**Hexanoyltaurine**

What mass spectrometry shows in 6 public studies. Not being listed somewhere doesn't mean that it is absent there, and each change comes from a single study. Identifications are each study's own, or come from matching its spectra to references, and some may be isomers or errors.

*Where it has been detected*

  right ventricle (Rattus norvegicus): 2 studies
  cecum (Mus musculus with Escherichia coli): 1 study
  blood serum (Mus musculus): 1 study
  heart (Mus musculus): 1 study
  blood plasma (Rattus norvegicus): 1 study

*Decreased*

  monocrotaline with vehicle vs control, in right ventricular free wall of adult male rats: 1.8-fold (n=10)